Title: Septin4 (Septin-4) in Mus musculus

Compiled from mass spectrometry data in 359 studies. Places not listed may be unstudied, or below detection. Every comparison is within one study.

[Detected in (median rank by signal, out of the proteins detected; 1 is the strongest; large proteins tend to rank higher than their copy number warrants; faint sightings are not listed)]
midbrain  #160 of 5100 (1 study)
mesangial cells  #320 of 3500 (1 study)
ventral tegmental area  #380 of 3200 (1 study)
Purkinje cells  #370 of 2600 (1 study)
thalamus  #520 of 5200 (2 studies, 300 to 750)
cerebellum  #450 of 3500 (12 studies, middle half 360 to 480)
corpus callosum  #720 of 5100 (2 studies, 500 to 950)
kidney glomerulus  #960 of 8800 (1 study)
lung  #780 of 5000 (19 studies, middle half 680 to 1000)
striatum  #750 of 4700 (11 studies, middle half 350 to 950)
spinal cord  #630 of 3300 (6 studies, 340 to 2200)
liver sinusoidal endothelial cells  #930 of 6500 (1 study)
glomeruli  #1200 of 9700 (1 study)
brain  #930 of 5000 (45 studies, middle half 680 to 1100)
frontal cortex  #870 of 4200 (3 studies, 310 to 1000)
olfactory bulb  #920 of 4800 (2 studies, 450 to 1400)
glomerulus  #960 of 5100 (4 studies, 650 to 1300)
hypothalamus  #890 of 3900 (9 studies, middle half 850 to 1000)
forebrain  #980 of 4700 (2 studies, 720 to 1200)
cerebral cortex  #1000 of 4800 (14 studies, middle half 880 to 1200)
hippocampus  #970 of 4300 (38 studies, middle half 710 to 1300)
brain endothelial cells  #1000 of 4300 (5 studies, 620 to 1700)
motor cortex  #720 of 2100 (1 study)
cerebral microvessels  #790 of 2300 (1 study)
cortical astrocytes  #1300 of 6500 (1 study)
skeletal muscle endothelial cells  #480 of 810 (1 study)
brainstem  #1200 of 5000 (2 studies, 640 to 1800)
thoracic aorta  #1500 of 7900 (1 study)
reprogrammed hepatocytes  #1100 of 3800 (1 study)
astrocytes  #1500 of 6800 (2 studies, 830 to 2100)
retina  #1200 of 4400 (13 studies, middle half 980 to 1400)
prefrontal cortex  #1400 of 5600 (4 studies, 750 to 1700)
lung endothelial cells  #560 of 900 (1 study)
heart endothelial cells  #540 of 820 (1 study)
cortex  #1100 of 3400 (4 studies, 910 to 3000)
neural retina  #1500 of 6200 (2 studies, 1500 to 1600)
blood myeloid cells  #1700 of 6000 (1 study)
hippocampal neurons  #1900 of 7300 (2 studies, 750 to 3000)
podocytes  #2000 of 7400 (1 study)
visceral adipose tissue  #1800 of 6300 (2 studies, 1500 to 2200)
ventral mesencephalon  #890 of 1500 (1 study)
epididymal white adipose tissue  #1700 of 5500 (4 studies, 1500 to 2000)
medial forebrain bundle  #920 of 1500 (1 study)
lung tumor  #1800 of 5500 (1 study)
adipose tissue  #2000 of 6500 (1 study)
subcutaneous adipose tissue  #1900 of 6200 (2 studies, 1700 to 2200)
liver endothelial cells  #1600 of 4100 (1 study)
caudate putamen  #970 of 1500 (1 study)
cerebrospinal fluid  #1100 of 1800 (1 study)
dentate gyrus  #1800 of 4700 (1 study)
cardiomyocytes  #2000 of 5800 (2 studies, 1600 to 2400)
saliva  #1400 of 2700 (1 study)
small intestine  #2100 of 6000 (2 studies, 1800 to 2400)
bEnd.3 cells  #2000 of 5300 (2 studies, 1500 to 2400)
spleen  #2400 of 7500 (9 studies, middle half 1900 to 3300)
hippocampal graft (Homo sapiens with Mus musculus)  #2400 of 7600 (1 study)
gonadal adipose tissue  #2300 of 6400 (1 study)
medial prefrontal cortex  #1400 of 2400 (1 study)
heart left ventricle  #2000 of 4700 (2 studies, 1900 to 2100)
circle of Willis  #1900 of 4000 (1 study)
sperm  #2000 of 4600 (2 studies, 790 to 3200)
diaphragm  #2400 of 6100 (1 study)
tenocytes  #2400 of 6200 (1 study)
brown adipose tissue  #2200 of 5300 (6 studies, 1400 to 2500)
pancreas  #2600 of 7400 (2 studies, 2500 to 2800)
nucleus pulposus  #2000 of 4300 (1 study)
kidney  #2400 of 5800 (19 studies, middle half 1900 to 3100)
NSC-34 cells  #2600 of 6300 (1 study)
gonadal white adipocytes  #3100 of 7600 (1 study)
left atrium  #2600 of 5300 (2 studies, 2400 to 2700)
ovary  #2900 of 6900 (2 studies, 2400 to 3400)
subcutaneous white adipose tissue  #2800 of 6100 (3 studies, 2200 to 2800)
colon  #3400 of 8800 (3 studies, 2800 to 5700)
liver  #2700 of 5700 (49 studies, middle half 2400 to 3200)
jejunum  #3200 of 7600 (2 studies, 2800 to 3700)
heart  #2500 of 4700 (18 studies, middle half 2300 to 2700)
N9 microglia  #2900 of 6300 (1 study)
dorsal root ganglion  #3300 of 7900 (3 studies, 2200 to 3600)
left ventricle  #2600 of 4900 (4 studies, 1900 to 3100)
intestine  #3300 of 7600 (3 studies, 2200 to 4300)
right atrium  #2800 of 5500 (2 studies, 2600 to 3000)
quadriceps muscle  #2600 of 4700 (2 studies, 2000 to 3200)
large intestine  #3300 of 7300 (1 study)
bone marrow  #3400 of 7600 (2 studies, 3300 to 3500)
cortico-hippocampal neurons  #2500 of 3800 (1 study)
hippocampal CA pyramidal cell layer  #2500 of 3800 (1 study)
sciatic nerve  #3400 of 7000 (3 studies, 3400 to 4100)
cortical GFP-negative cells  #2800 of 4700 (1 study)
soleus muscle  #2900 of 4900 (4 studies, 2700 to 3300)
kidney tubules  #3300 of 6600 (1 study)
microglia  #3400 of 6700 (4 studies, 2200 to 4900)
ileum  #3200 of 6100 (1 study)
testis  #3800 of 8400 (3 studies, 2100 to 3800)
lung neutrophils  #2600 of 3800 (1 study)
tendon  #2500 of 3600 (1 study)
right ventricle  #2900 of 4900 (3 studies, 2500 to 3200)
cortical neurons  #3300 of 5900 (2 studies, 740 to 5800)
NIH-3T3 cells  #3200 of 5700 (1 study)
paw skin  #3600 of 6900 (2 studies, 3100 to 4200)
forebrain excitatory neurons  #3000 of 4700 (1 study)
neuroblastoma tumor  #4100 of 8200 (2 studies, 3000 to 5200)
stomach  #4000 of 7700 (3 studies, 3500 to 4700)
proximal colon  #3600 of 5900 (1 study)
aorta  #3300 of 4800 (1 study)
mIMCD3 cells  #3600 of 5400 (1 study)
skeletal muscle  #4000 of 6500 (3 studies, 3200 to 4600)
lung fibroblasts  #4400 of 7100 (1 study)
pancreatic islets  #5500 of 8400 (3 studies, 3500 to 5800)

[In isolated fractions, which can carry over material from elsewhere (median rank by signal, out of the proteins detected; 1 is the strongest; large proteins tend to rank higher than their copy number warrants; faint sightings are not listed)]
striatum, synaptosomes  #91 of 7800 (1 study)
spinal cord, insoluble fraction  #150 of 3800 (1 study)
brain and spinal cord, myelin  #160 of 4400 (1 study)
brain, membranes  #260 of 3900 (3 studies, 200 to 400)
brain, myelin  #130 of 840 (4 studies, 48 to 180)
retina, membranes  #340 of 4200 (1 study)
brain microvessels, microvascular fragments  #540 of 9100 (1 study)
brain, synaptic vesicles  #320 of 3100 (1 study)
lung, nuclear extract  #580 of 7400 (1 study)
cerebellum, synaptic membranes  #390 of 3000 (1 study)
lung, extracellular vesicles  #530 of 3600 (1 study)
cerebral cortex, synaptosomes  #770 of 6400 (2 studies, 690 to 850)
cortical neurons, membranes  #470 of 2100 (1 study)
cerebral cortex, synaptic fraction  #430 of 1700 (1 study)
hippocampus, synaptosomes  #770 of 4800 (3 studies, 770 to 970)
brain, mitochondria  #670 of 3100 (1 study)
brain, synaptoneurosomes  #800 of 4300 (1 study)
brain, synaptosomes  #540 of 1800 (1 study)
inferior colliculus, synaptosome-enriched P2 fraction  #900 of 4700 (1 study)
synaptosomes  #720 of 3000 (1 study)
C2C12 cells, cytoplasm  #1100 of 6900 (1 study)
cerebral cortex, synaptoneurosomes  #1000 of 5500 (2 studies, 650 to 1400)
retina outer nuclear layer, outer nuclear layer  #870 of 3200 (1 study)
cerebral cortex, cytosol  #1700 of 8200 (1 study)
small intestinal epithelial cells, cytosol  #1500 of 4900 (1 study)
hippocampus, cytosol  #2000 of 7800 (1 study)

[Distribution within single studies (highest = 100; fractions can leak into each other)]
mesangial cells 100, glomerular endothelial cells 3, podocytes 2
brain 100, kidney 22, liver 17
cerebellum 100, cerebral cortex 30, hippocampus 28
brain 100, liver 24, kidney 22
brain 100, lung 78, spleen 35, subcutaneous white adipose tissue 20, down to liver 10
dorsal spinal cord 100, dorsal root ganglion 12, paw skin 11, sciatic nerve 11
cerebellum 100, tectum 75, striatum 62, septum 51, down to olfactory bulb 26

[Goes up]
whole aorta of Srf-floxed mice treated with tamoxifen | smooth muscle Srf knockout vs Cre-negative control | 1.7× (n=6)
biceps femoris muscle of young mice | voluntary wheel running vs sedentary, female mice at ZT4 | 1.8× (n=3)
brain of C57BL/6J mice | 4 weeks vs 1 week of age | 7.8× (n=9)
crude synaptic vesicle fraction from brains of mice | 3 months vs 1 month old, wild type | 1.7× (n=3)
activated CD8+ T cells isolated from spleen and lymph nodes of mice | D-alpha-hydroxybutyrate vs control | quantified only in DAHB (n=3)
decellularized extracellular matrix of colon from mice | DSS colitis day 80 vs healthy | 1.6× (n=5)
distal colon of mice | treated vs untreated | 1.8× (n=8)
frontal cortex of wild-type mice | 18 months vs 10 weeks of age | 1.5× (n=4)
liver of mice | advanced NASH (fibrotic) vs normal | 1.6× (n=8)
liver of adult male mice | fast food-mimicking diet vs low-fat diet, both at 22 °C for 24 weeks | 1.6× (n=6)
quiescent primary lung fibroblasts from mice, grown to confluence in culture | 450 mOsm/l medium vs 350 mOsm/l control, both at 37 °C | 1.4× (n=2)
quadriceps muscle of young mice | voluntary wheel running vs sedentary, female mice at ZT16 | 1.6× (n=3)

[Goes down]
myelin purified from brains of mice | Fa2h knockout vs wild type, at 13 months of age | 1.7× (n=3)
epididymal visceral white adipose tissue of mice | 4 weeks high-fat diet then 4 weeks chow vs 8 weeks regular chow | 4.3× (n=5)
lung tissue of mice | bleomycin vs saline, in Vcan heterozygous mice | 1.5× (n=3)
sperm from the cauda epididymis of 8-week-old male mice | Tmem232 knockout vs wild type | 2.7× (n=3)
synaptic membrane fraction from striatum of mice | glutamatergic neuron-specific Fbxo7 knockout vs wild type | 2.3× (n=3)
testes of adult mice | Mov10l1 conditional knockout vs littermate control | 20× (n=5)

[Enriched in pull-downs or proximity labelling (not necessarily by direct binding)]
streptavidin pull-downs of biotinylated proteins from cortex of adult mice with astrocyte-specific AAV expression | astrocyte TurboID pull-down vs tdTomato control pull-down, both LPS-injected | 3.7× (n=3)
anti-GR chromatin pull-downs from liver of mice on a low-fat diet vs anti-IgG chromatin pull-downs from liver of mice on a low-fat diet | GR ChIP vs IgG ChIP, low-fat diet | quantified only in LF GR (n=3)
anti-GR chromatin pull-downs from liver of mice on a high-fat diet vs anti-IgG chromatin pull-downs from liver of mice on a high-fat diet | GR ChIP vs IgG ChIP, high-fat diet | quantified only in HF GR (n=3)
benzonase-treated chromatin immunoprecipitates from formaldehyde-crosslinked liver of C57BL/6N mice | BMAL1 pull-down vs IgG control, with benzonase | 2.2× (n=4)
streptavidin pull-downs from somatosensory cortex of Sim1-Cre mice (layer 5 PT neurons) | PSD-targeted TurboID vs no TurboID | 5.2× (n=2)

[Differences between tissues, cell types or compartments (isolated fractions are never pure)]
Mus musculus synaptic membranes | cerebellum vs hippocampus, males | 8.2× higher (n=4)
Mus musculus | cerebellum vs frontal cortex | 2.5× higher (n=8)
Mus musculus | dorsal spinal cord vs dorsal root ganglia | 8× higher (n=6)
Mus musculus | heart vs skeletal muscle | 1.9× higher (n=4)
Mus musculus | kidney vs brain | 4.6× lower (n=2)
Mus musculus | liver vs brain | 6× lower (n=2)
Mus musculus | liver vs brain | 4.2× lower (n=2)
Mus musculus nuclear extract | lung vs liver, ZT7 | 10× higher (n=3)
Mus musculus nuclear extract | lung vs liver, ZT10 | 10× higher (n=3)
Mus musculus | mesangial cells vs endothelial cells | 37× higher (n=5)
Mus musculus | telencephalon vs cerebellum | 1.7× lower (n=4)

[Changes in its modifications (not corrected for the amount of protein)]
S117 phosphorylation (P28661): quiescent primary lung fibroblasts from mice, grown to confluence in culture | 32 °C vs 37 °C, both in 350 mOsm/l medium | 1.9× higher (n=2)
S325 phosphorylation (P28661): quiescent primary lung fibroblasts from mice, grown to confluence in culture | 450 mOsm/l medium vs 350 mOsm/l control, both at 37 °C | 1.4× higher (n=2)
S325 phosphorylation (P28661): quiescent primary lung fibroblasts from mice, grown to confluence in culture | 32 °C vs 37 °C, both in 350 mOsm/l medium | 1.6× higher (n=2)
S68 phosphorylation (P28661): quiescent primary lung fibroblasts from mice, grown to confluence in culture | 32 °C vs 37 °C, both in 350 mOsm/l medium | 2× higher (n=2)